Tra2a Transformer 2 alpha, Rattus norvegicus [B1WC25]

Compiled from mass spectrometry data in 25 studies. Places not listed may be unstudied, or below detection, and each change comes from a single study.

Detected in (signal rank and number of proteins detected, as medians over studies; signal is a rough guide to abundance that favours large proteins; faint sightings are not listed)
* thymus | rank 1200 of 3800 (1 study)
* INS-1 cells | rank 1600 of 5000 (1 study)
* heart primordium | rank 2300 of 7200 (1 study)
* cerebellum molecular layer | rank 2100 of 5100 (1 study)
* atrial cardiomyocytes | rank 2000 of 4400 (1 study)
* INS-1E cells | rank 3000 of 10000 (1 study)
* bone marrow mesenchymal stromal cells | rank 2800 of 7300 (1 study)
* lung | rank 2800 of 7600 (2 studies, 2500 to 3100)
* cardiomyocytes | rank 2400 of 5500 (1 study)
* hippocampus | rank 2900 of 6800 (4 studies, 2600 to 3000)
* astrocytes | rank 2200 of 3700 (1 study)
* PC12 cells | rank 2100 of 3600 (1 study)
* cerebellar white matter | rank 2700 of 4900 (1 study)
* primitive heart tube | rank 3200 of 7100 (1 study)
* spermatids | rank 2700 of 4200 (1 study)
* cortical neurons | rank 3000 of 4700 (1 study)
* spermatocytes | rank 3000 of 4300 (1 study)
* kidney | rank 3700 of 6500 (2 studies, 2300 to 5200)
* NR8383 cells | rank 3700 of 6000 (1 study)
* heart | rank 4200 of 6700 (1 study)

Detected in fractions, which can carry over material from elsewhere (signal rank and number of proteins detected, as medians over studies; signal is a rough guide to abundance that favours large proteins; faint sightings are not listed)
* forebrain, nucleus | rank 96 of 850 (1 study)
* INS-1E cells, nucleus | rank 860 of 9300 (1 study)

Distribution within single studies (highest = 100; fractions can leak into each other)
* testis 100, kidney 34, lung 28
* fractions of INS-1E cells: nucleus 100, whole 12, membranes 4, cytoplasm 2

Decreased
* membrane-enriched fraction of rat L6 myoblast cell line differentiated into myotubes | 1 day of differentiation vs undifferentiated myoblasts | 1.3x (n=3)
* membrane-enriched fraction of rat L6 myoblast cell line differentiated into myotubes | 3 days of differentiation vs undifferentiated myoblasts | 1.4x (n=3)
* membrane-enriched fraction of rat L6 myoblast cell line differentiated into myotubes | 7-day myotubes vs undifferentiated myoblasts | 1.3x (n=3)

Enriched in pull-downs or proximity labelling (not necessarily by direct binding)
* RNA-interactome-capture pull-downs from cultured neonatal rat cardiomyocytes | UV crosslinked vs non-crosslinked, phenylephrine-treated cells | 5.1x (n=2)

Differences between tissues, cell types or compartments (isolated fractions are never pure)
* Rattus norvegicus INS-1E cells | cytoplasm vs total lysate | 12x lower (n=3)
* Rattus norvegicus INS-1E cells | membrane fraction vs total lysate | 3.5x lower (n=3)
* Rattus norvegicus INS-1E cells | nucleus vs total lysate | 7.6x higher (n=3)
* Rattus norvegicus | testis vs kidney | 3x higher (n=4)

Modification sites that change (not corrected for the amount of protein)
* S75 phosphorylation (B1WC25): differentiated rat L6 myotubes | aripiprazole vs untreated | 6.4x lower (n=4)